PA2972, 7-methyl-GTP pyrophosphatase, Pseudomonas aeruginosa

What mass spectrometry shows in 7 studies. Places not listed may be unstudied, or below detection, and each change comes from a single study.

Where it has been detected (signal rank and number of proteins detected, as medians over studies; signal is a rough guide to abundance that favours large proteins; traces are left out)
cultured cells: no. 1300 of 3300 (7 studies, 710 to 2200)
cultured cells (Pseudomonas aeruginosa with Pseudomonas phage phiKZ): no. 2200 of 3300 (1 study)

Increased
Pseudomonas aeruginosa cultured in LB medium to early stationary phase | oxaborole-resistant mutant 5 vs wild type | 2.3× (n=4)
Pseudomonas aeruginosa cultured in LB medium to early stationary phase | oxaborole-resistant mutant 7 vs wild type | 2.7× (n=4)
Pseudomonas aeruginosa cultured in LB medium to early stationary phase | oxaborole-resistant mutant 10 vs wild type | 2.6× (n=4)
Pseudomonas aeruginosa cultured in LB medium to early stationary phase | oxaborole-resistant mutant 11 vs wild type | 2.5× (n=4)